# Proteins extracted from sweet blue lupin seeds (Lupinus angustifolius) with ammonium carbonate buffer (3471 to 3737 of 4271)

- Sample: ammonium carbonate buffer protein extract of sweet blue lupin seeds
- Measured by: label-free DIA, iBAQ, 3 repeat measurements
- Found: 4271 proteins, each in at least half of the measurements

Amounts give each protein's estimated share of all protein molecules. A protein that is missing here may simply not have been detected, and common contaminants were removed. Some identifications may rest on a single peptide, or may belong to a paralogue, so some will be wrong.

3471. TanjilG_09397, Amine oxidase domain-containing protein [0.94 ppm]
3472. TanjilG_28855, PWWP domain-containing protein [0.94 ppm]
3473. TanjilG_00219, 4-hydroxy-4-methyl-2-oxoglutarate aldolase [0.94 ppm]
3474. A0A1J7H299, Protein CMSS1 [0.94 ppm]
3475. TanjilG_25811, OBG-type G domain-containing protein [0.93 ppm]
3476. TanjilG_22130, Crooked neck-like protein 1 [0.93 ppm]
3477. TanjilG_23402, Protein arginine methyltransferase NDUFAF7 [0.92 ppm]
3478. TanjilG_10300, Tubulin alpha chain [0.92 ppm]
3479. TanjilG_10348, DOG1 domain-containing protein [0.92 ppm]
3480. TanjilG_12171, SGNH hydrolase-type esterase domain-containing protein [0.92 ppm]
3481. TanjilG_24187, YbaK/aminoacyl-tRNA synthetase-associated domain-containing protein [0.92 ppm]
3482. A0A1J7HNX3, t-SNARE coiled-coil homology domain-containing protein [0.92 ppm]
3483. TanjilG_03278, Nudix hydrolase domain-containing protein [0.92 ppm]
3484. TanjilG_04074, Glycosyltransferase 2-like domain-containing protein [0.91 ppm]
3485. TanjilG_22173, NERD domain-containing protein [0.91 ppm]
3486. TanjilG_21325, SEC7 domain-containing protein [0.91 ppm]
3487. TanjilG_09488, Autophagy-related protein 18b [0.91 ppm]
3488. TanjilG_02537, Uncharacterized protein [0.91 ppm]
3489. TanjilG_12286, Importin N-terminal domain-containing protein [0.91 ppm]
3490. TanjilG_08085, Molybdate-anion transporter [0.91 ppm]
3491. TanjilG_17212, Uncharacterized protein [0.91 ppm]
3492. TanjilG_08762, Uncharacterized protein [0.91 ppm]
3493. TanjilG_25582, alpha,alpha-trehalose-phosphate synthase (UDP-forming) [0.91 ppm]
3494. A0A1J7I7F1, Luc7-like protein 3 [0.91 ppm]
3495. A0A1J7FW28, Small-subunit processome Utp12 domain-containing protein [0.9 ppm]
3496. TanjilG_15742, Aberrant root formation protein [0.9 ppm]
3497. TanjilG_13782, Tryptophan synthase beta chain-like PALP domain-containing protein [0.9 ppm]
3498. TanjilG_26781, Protein arginine N-methyltransferase PRMT10 [0.9 ppm]
3499. TanjilG_05020, GOLD domain-containing protein [0.9 ppm]
3500. TanjilG_04027, alpha-L-fucosidase [0.89 ppm]
3501. TanjilG_24165, Aconitate hydratase [0.89 ppm]
3502. A0A4P1RCK5, Reticulon domain-containing protein [0.89 ppm]
3503. TanjilG_32769, FRIGIDA-like protein [0.89 ppm]
3504. TanjilG_21302, RRM domain-containing protein [0.89 ppm]
3505. TanjilG_14592, C2 domain-containing protein [0.89 ppm]
3506. TanjilG_00278, UBA domain-containing protein [0.89 ppm]
3507. TanjilG_04052, Sirohydrochlorin ferrochelatase [0.89 ppm]
3508. TanjilG_14255, Enoyl reductase (ER) domain-containing protein [0.89 ppm]
3509. TanjilG_16784, Uncharacterized protein [0.89 ppm]
3510. TanjilG_00871, MutL C-terminal dimerisation domain-containing protein [0.88 ppm]
3511. TanjilG_26276, Serine-threonine kinase receptor-associated protein [0.88 ppm]
3512. TanjilG_25603, Glycosyltransferase family 92 protein [0.88 ppm]
3513. TanjilG_12918, EGF-like calcium-binding domain-containing protein [0.88 ppm]
3514. TanjilG_11226, Uncharacterized protein [0.88 ppm]
3515. A0A1J7I863, Arogenate dehydratase [0.87 ppm]
3516. TanjilG_17986, Beta-adaptin-like protein [0.87 ppm]
3517. TanjilG_17052, Purple acid phosphatase [0.87 ppm]
3518. TanjilG_07089, Sucrose synthase [0.87 ppm]
3519. TanjilG_23115, Alpha/beta hydrolase fold-3 domain-containing protein [0.86 ppm]
3520. TanjilG_11553, Cleft lip and palate transmembrane protein [0.86 ppm]
3521. A0A1J7G7T4, Transmembrane 9 superfamily member [0.86 ppm]
3522. TanjilG_04639, Uncharacterized protein [0.86 ppm]
3523. TanjilG_12497, Phospholipase D [0.86 ppm]
3524. TanjilG_13208, Inosine/uridine-preferring nucleoside hydrolase domain-containing protein [0.85 ppm]
3525. TanjilG_02508, Chitinase domain-containing protein 1 [0.85 ppm]
3526. TanjilG_28878, Glycosyltransferase [0.85 ppm]
3527. TanjilG_08216, Uncharacterized protein [0.84 ppm]
3528. TanjilG_12073, Beta-hexosaminidase [0.83 ppm]
3529. TanjilG_29565, Association with the SNF1 complex (ASC) domain-containing protein [0.83 ppm]
3530. TanjilG_02858, TBCC domain-containing protein 1 [0.83 ppm]
3531. TanjilG_04168, Alpha-mannosidase [0.83 ppm]
3532. TanjilG_29025, Thiaminase-2/PQQC domain-containing protein [0.82 ppm]
3533. TanjilG_02734, Pre-mRNA-splicing factor 38 [0.82 ppm]
3534. TanjilG_22618, Mevalonate kinase [0.82 ppm]
3535. TanjilG_24667, RRM domain-containing protein [0.82 ppm]
3536. TanjilG_11943, Protein kinase domain-containing protein [0.82 ppm]
3537. TanjilG_28640, RING-type E3 ubiquitin transferase [0.81 ppm]
3538. A0A1J7HY42, Glucose-6-phosphate 1-dehydrogenase [0.81 ppm]
3539. TanjilG_09362, AAA+ ATPase domain-containing protein [0.81 ppm]
3540. A0A1J7I9T3, RRM domain-containing protein [0.81 ppm]
3541. TanjilG_00756, RNA helicase [0.81 ppm]
3542. TanjilG_18284, Myb-like domain-containing protein [0.8 ppm]
3543. TanjilG_16303, Nuclear pore protein [0.8 ppm]
3544. TanjilG_05872, Aldehyde dehydrogenase 1 [0.8 ppm]
3545. A0A1J7H297, Vesicle-associated membrane protein 727 [0.8 ppm]
3546. TanjilG_31680, Rubisco accumulation factor 1 C-terminal domain-containing protein [0.8 ppm]
3547. TanjilG_04715, Probable ubiquitin carboxyl-terminal hydrolase MINDY-4 [0.79 ppm]
3548. TanjilG_09491, Nucleoporin Nup43 [0.79 ppm]
3549. TanjilG_19213, STI1/HOP DP domain-containing protein [0.79 ppm]
3550. TanjilG_26163, MPN domain-containing protein [0.78 ppm]
3551. TanjilG_24902, VLRF1 domain-containing protein [0.78 ppm]
3552. TanjilG_03825, polyribonucleotide nucleotidyltransferase [0.78 ppm]
3553. TanjilG_29707, Nucleoporin Nup133/Nup155-like N-terminal domain-containing protein [0.78 ppm]
3554. TanjilG_30602, Polyadenylate-binding protein [0.78 ppm]
3555. TanjilG_08588, SAP domain-containing protein [0.77 ppm]
3556. TanjilG_22062, DNA-directed RNA polymerase subunit [0.77 ppm]
3557. TanjilG_24759, WPP domain-containing protein [0.77 ppm]
3558. TanjilG_14975, Protein phosphatase inhibitor 2 [0.77 ppm]
3559. A0A4P1QYA1, U6 snRNA-associated Sm-like protein LSm1 [0.77 ppm]
3560. TanjilG_05328, Uncharacterized protein [0.76 ppm]
3561. TanjilG_18113, Uncharacterized protein [0.76 ppm]
3562. TanjilG_25723, RanBD1 domain-containing protein [0.76 ppm]
3563. TanjilG_22910, AAA+ ATPase domain-containing protein [0.76 ppm]
3564. TanjilG_09923, valine--tRNA ligase [0.76 ppm]
3565. TanjilG_12886, D-isomer specific 2-hydroxyacid dehydrogenase NAD-binding domain-containing protein [0.76 ppm]
3566. TanjilG_00459, tRNA-binding domain-containing protein [0.76 ppm]
3567. TanjilG_03353, fructokinase [0.76 ppm]
3568. TanjilG_08365, Magnesium transporter [0.75 ppm]
3569. TanjilG_05195, Major facilitator superfamily (MFS) profile domain-containing protein [0.75 ppm]
3570. TanjilG_03513, Serine aminopeptidase S33 domain-containing protein [0.75 ppm]
3571. TanjilG_23459, Essential protein Yae1 N-terminal domain-containing protein [0.75 ppm]
3572. TanjilG_08078, ACB domain-containing protein [0.75 ppm]
3573. TanjilG_29443, Uncharacterized protein [0.75 ppm]
3574. TanjilG_09687, Transmembrane 9 superfamily member [0.75 ppm]
3575. TanjilG_20872, Uncharacterized protein [0.75 ppm]
3576. TanjilG_05535, Polyadenylate-binding protein [0.75 ppm]
3577. A0A4P1QSJ0, ABC transporter domain-containing protein [0.75 ppm]
3578. TanjilG_05453, Ribosomal protein L15 [0.75 ppm]
3579. TanjilG_27370, Uncharacterized protein [0.75 ppm]
3580. TanjilG_32445, tRNA (guanine(26)-N(2))-dimethyltransferase [0.74 ppm]
3581. TanjilG_28969, Hyaluronan/mRNA-binding protein domain-containing protein [0.74 ppm]
3582. TanjilG_22816, glucose-6-phosphate 1-epimerase [0.74 ppm]
3583. TanjilG_29614, PH domain-containing protein [0.74 ppm]
3584. TanjilG_15862, GDT1 family protein [0.74 ppm]
3585. TanjilG_02943, Phosphotransferase [0.74 ppm]
3586. TanjilG_29773, 2,4-dienoyl-CoA reductase [(3E)-enoyl-CoA-producing] [0.73 ppm]
3587. TanjilG_21990, Annexin [0.73 ppm]
3588. TanjilG_07335, Large ribosomal subunit protein uL6c [0.73 ppm]
3589. TanjilG_08599, Protein kinase domain-containing protein [0.73 ppm]
3590. TanjilG_13663, 30S ribosomal protein S6 alpha [0.72 ppm]
3591. TanjilG_13558, DNA (cytosine-5-)-methyltransferase [0.72 ppm]
3592. TanjilG_13177, PHD finger protein ALFIN-LIKE [0.72 ppm]
3593. A0A1J7HRG4, Replication protein A C-terminal domain-containing protein [0.72 ppm]
3594. TanjilG_32585, PX domain-containing protein [0.71 ppm]
3595. TanjilG_15064, SUMO-activating enzyme subunit [0.71 ppm]
3596. TanjilG_28498, tryptophan--tRNA ligase [0.71 ppm]
3597. TanjilG_18067, Importin N-terminal domain-containing protein [0.71 ppm]
3598. TanjilG_23136, Nucleobase-ascorbate transporter 6 [0.71 ppm]
3599. TanjilG_21548, Uncharacterized protein [0.71 ppm]
3600. TanjilG_11225, serine O-acetyltransferase [0.71 ppm]
3601. TanjilG_00977, Peptidylprolyl isomerase [0.71 ppm]
3602. A0A1J7IU52, Serine/threonine-protein phosphatase [0.71 ppm]
3603. A0A1J7INT6, Protein kinase domain-containing protein [0.7 ppm]
3604. TanjilG_19869, CWF21 domain-containing protein [0.7 ppm]
3605. TanjilG_15765, RmlD-like substrate binding domain-containing protein [0.7 ppm]
3606. TanjilG_31666, Peptidase A1 domain-containing protein [0.7 ppm]
3607. TanjilG_15984, Kinesin motor domain-containing protein [0.7 ppm]
3608. A0A4P1R6E1, SHSP domain-containing protein [0.7 ppm]
3609. TanjilG_28340, Carbohydrate kinase PfkB domain-containing protein [0.69 ppm]
3610. TanjilG_24264, 60S ribosomal protein L32-1 [0.69 ppm]
3611. TanjilG_13521, Ribosomal RNA-processing protein 12-like conserved domain-containing protein [0.69 ppm]
3612. TanjilG_02833, chitinase [0.69 ppm]
3613. TanjilG_03064, Secretory carrier-associated membrane protein [0.69 ppm]
3614. TanjilG_14855, Nuclear pore complex protein NUP205 [0.69 ppm]
3615. TanjilG_18611, Amine oxidase [0.69 ppm]
3616. TanjilG_22221, FAD dependent oxidoreductase domain-containing protein [0.69 ppm]
3617. TanjilG_22202, Long-chain-fatty-acid--CoA ligase [0.69 ppm]
3618. TanjilG_28816, RNA helicase [0.68 ppm]
3619. TanjilG_08191, Inositol-pentakisphosphate 2-kinase [0.68 ppm]
3620. TanjilG_00818, Mitochondrial import inner membrane translocase subunit TIM50 [0.68 ppm]
3621. TanjilG_07951, Plastid lipid-associated protein/fibrillin conserved domain-containing protein [0.67 ppm]
3622. TanjilG_07587, J domain-containing protein [0.67 ppm]
3623. TanjilG_29093, RNA helicase [0.67 ppm]
3624. TanjilG_25684, Clu domain-containing protein [0.67 ppm]
3625. TanjilG_01484, Beta-catenin-like protein 1 N-terminal domain-containing protein [0.67 ppm]
3626. TanjilG_27994, Pyruvate kinase [0.67 ppm]
3627. TanjilG_27670, Uncharacterized protein [0.67 ppm]
3628. TanjilG_33055, Uncharacterized protein [0.67 ppm]
3629. TanjilG_14853, heme oxygenase (biliverdin-producing) [0.67 ppm]
3630. TanjilG_27730, ABC transporter domain-containing protein [0.66 ppm]
3631. TanjilG_17292, Coatomer subunit gamma [0.66 ppm]
3632. TanjilG_02342, Elongation factor Tu [0.66 ppm]
3633. A0A4P1R2H5, Geranylgeranyl diphosphate reductase, chloroplastic [0.66 ppm]
3634. TanjilG_27573, U3 small nucleolar ribonucleoprotein protein MPP10 [0.66 ppm]
3635. TanjilG_23143, CCAAT-binding factor domain-containing protein [0.66 ppm]
3636. TanjilG_13566, Prefoldin subunit 3 [0.66 ppm]
3637. TanjilG_04987, CRAL-TRIO domain-containing protein [0.66 ppm]
3638. TanjilG_03592, Uncharacterized protein [0.65 ppm]
3639. TanjilG_28465, HECT-type E3 ubiquitin transferase [0.65 ppm]
3640. TanjilG_28601, RNA helicase [0.65 ppm]
3641. TanjilG_17525, Acyl-CoA-binding domain-containing protein [0.65 ppm]
3642. TanjilG_00678, PX domain-containing protein [0.65 ppm]
3643. TanjilG_09668, VHS domain-containing protein [0.65 ppm]
3644. TanjilG_08775, Uncharacterized protein [0.65 ppm]
3645. TanjilG_18439, malate dehydrogenase [0.65 ppm]
3646. TanjilG_03384, Ras-related protein Rab7 [0.65 ppm]
3647. TanjilG_05728, Glycoside hydrolase family 5 domain-containing protein [0.65 ppm]
3648. A0A1J7H7W2, WW domain-containing protein [0.65 ppm]
3649. TanjilG_20577, GrpE protein homolog [0.65 ppm]
3650. A0A1J7H0Q6, Uncharacterized protein [0.64 ppm]
3651. TanjilG_01105, Uncharacterized protein [0.64 ppm]
3652. TanjilG_32142, EF-hand domain-containing protein [0.64 ppm]
3653. TanjilG_05043, Aldehyde dehydrogenase [0.64 ppm]
3654. TanjilG_05953, hydroxyacylglutathione hydrolase [0.64 ppm]
3655. TanjilG_23874, RRM domain-containing protein [0.64 ppm]
3656. TanjilG_07280, phosphopantothenoylcysteine decarboxylase [0.64 ppm]
3657. TanjilG_07715, Fungal lipase-type domain-containing protein [0.64 ppm]
3658. A0A4P1R5U2, 23 kDa subunit of oxygen evolving system of photosystem II [0.64 ppm]
3659. TanjilG_26911, Phytocyanin domain-containing protein [0.64 ppm]
3660. TanjilG_26925, Enoyl reductase (ER) domain-containing protein [0.64 ppm]
3661. TanjilG_10152, SAP domain-containing protein [0.63 ppm]
3662. NCS6, Cytoplasmic tRNA 2-thiolation protein 1 [0.63 ppm]
3663. A0A4P1QRP7, Carbonic anhydrase [0.63 ppm]
3664. TanjilG_18583, RNA 3'-terminal phosphate cyclase domain-containing protein [0.62 ppm]
3665. TanjilG_20031, tRNA pseudouridine(55) synthase [0.62 ppm]
3666. TanjilG_02617, histidine--tRNA ligase [0.62 ppm]
3667. TanjilG_10142, EF-hand domain-containing protein [0.62 ppm]
3668. TanjilG_13179, Nudix hydrolase domain-containing protein [0.62 ppm]
3669. TanjilG_26714, Prenylcysteine lyase domain-containing protein [0.62 ppm]
3670. TanjilG_25237, AB hydrolase-1 domain-containing protein [0.61 ppm]
3671. TanjilG_31884, 30S ribosomal protein [0.61 ppm]
3672. TanjilG_32332, Alpha/beta hydrolase fold-3 domain-containing protein [0.61 ppm]
3673. TanjilG_24777, F-box domain-containing protein [0.61 ppm]
3674. TanjilG_08938, Beta-Casp domain-containing protein [0.61 ppm]
3675. TanjilG_27217, Clu domain-containing protein [0.6 ppm]
3676. TanjilG_22048, 3-dehydroquinate synthase [0.6 ppm]
3677. TanjilG_03842, Peroxidase [0.6 ppm]
3678. TanjilG_02325, Uncharacterized protein [0.6 ppm]
3679. TanjilG_23325, GDSL esterase/lipase [0.6 ppm]
3680. TanjilG_00635, Mitochondrial glycoprotein family protein [0.6 ppm]
3681. TanjilG_16840, Clp R domain-containing protein [0.6 ppm]
3682. A0A4P1QUV0, S-adenosylmethionine synthase [0.6 ppm]
3683. TanjilG_03027, Single-stranded DNA binding protein Ssb-like OB fold domain-containing protein [0.6 ppm]
3684. TanjilG_15836, Elongator complex protein 2 [0.59 ppm]
3685. A0A394DLW7, FHA domain-containing protein [0.59 ppm]
3686. TanjilG_25335, sterol 3beta-glucosyltransferase [0.59 ppm]
3687. TanjilG_15368, alpha-amylase [0.59 ppm]
3688. TanjilG_11060, Peptidase A1 domain-containing protein [0.59 ppm]
3689. A0A1J7G1I2, Protein kinase domain-containing protein [0.59 ppm]
3690. A0A4P1QTM6, Serine/threonine-protein phosphatase [0.59 ppm]
3691. TanjilG_23654, DOG1 domain-containing protein [0.59 ppm]
3692. A0A1J7GKH8, MACPF domain-containing protein [0.58 ppm]
3693. TanjilG_14358, Phytochrome [0.58 ppm]
3694. TanjilG_09829, BRISC and BRCA1-A complex member 1 [0.58 ppm]
3695. TanjilG_11594, Uncharacterized protein [0.58 ppm]
3696. A0A1J7H7B0, AAA+ ATPase domain-containing protein [0.57 ppm]
3697. TanjilG_14511, Ninja-family protein [0.57 ppm]
3698. TanjilG_04307, Uncharacterized protein [0.57 ppm]
3699. A0A4P1R2V2, EF-hand domain-containing protein [0.57 ppm]
3700. TanjilG_11799, Uncharacterized protein [0.57 ppm]
3701. TanjilG_21960, Uncharacterized protein [0.57 ppm]
3702. TanjilG_15807, Carbohydrate kinase PfkB domain-containing protein [0.57 ppm]
3703. TanjilG_27310, RING-type E3 ubiquitin transferase [0.57 ppm]
3704. A0A4P1R376, 1-deoxy-D-xylulose-5-phosphate reductoisomerase [0.56 ppm]
3705. TanjilG_12490, PX domain-containing protein [0.56 ppm]
3706. TanjilG_24729, Uncharacterized protein [0.56 ppm]
3707. TanjilG_22515, Uncharacterized protein [0.56 ppm]
3708. TanjilG_27554, Pentacotripeptide-repeat region of PRORP domain-containing protein [0.56 ppm]
3709. TanjilG_23270, Glucosidase 2 subunit beta [0.55 ppm]
3710. TanjilG_25562, ribose-phosphate diphosphokinase [0.55 ppm]
3711. TanjilG_09838, Cytokinin riboside 5'-monophosphate phosphoribohydrolase [0.55 ppm]
3712. TanjilG_13006, CNH domain-containing protein [0.55 ppm]
3713. TanjilG_07085, ATP synthase subunit O [0.55 ppm]
3714. TanjilG_03519, PCI domain-containing protein [0.55 ppm]
3715. TanjilG_21719, Peptidase S9 prolyl oligopeptidase catalytic domain-containing protein [0.55 ppm]
3716. TanjilG_12713, Dipeptidylpeptidase IV N-terminal domain-containing protein [0.54 ppm]
3717. TanjilG_23476, RRM domain-containing protein [0.54 ppm]
3718. TanjilG_14600, ATP-dependent RNA helicase [0.54 ppm]
3719. TanjilG_21355, Eukaryotic translation initiation factor 3 subunit F [0.54 ppm]
3720. TanjilG_03385, Coatomer subunit gamma [0.54 ppm]
3721. TanjilG_29340, U5 small nuclear ribonucleoprotein TSSC4 [0.54 ppm]
3722. TanjilG_15651, protein-serine/threonine phosphatase [0.54 ppm]
3723. A0A4P1R766, RRM domain-containing protein [0.53 ppm]
3724. TanjilG_05070, Longin domain-containing protein [0.53 ppm]
3725. TanjilG_12591, Protein odr-4 homolog [0.53 ppm]
3726. TanjilG_20729, ATP citrate synthase [0.53 ppm]
3727. TanjilG_15327, Riboflavin biosynthesis protein PYRD, chloroplastic [0.53 ppm]
3728. TanjilG_29033, Importin subunit alpha [0.53 ppm]
3729. TanjilG_23015, Plant intracellular Ras-group-related LRR protein 6 [0.53 ppm]
3730. TanjilG_24779, WW domain-containing protein [0.52 ppm]
3731. TanjilG_06418, tRNA (guanine-N(7)-)-methyltransferase non-catalytic subunit [0.52 ppm]
3732. TanjilG_04968, Protein VACUOLELESS1 [0.52 ppm]
3733. A0A1J7GWT7, GPN-loop GTPase 3 [0.52 ppm]
3734. A0A394DQT4, Uncharacterized protein [0.52 ppm]
3735. TanjilG_09277, Cytochrome c oxidase subunit 6b-1 [0.52 ppm]
3736. TanjilG_03972, BAG domain-containing protein [0.52 ppm]
3737. TanjilG_07820, ACT domain-containing protein [0.52 ppm]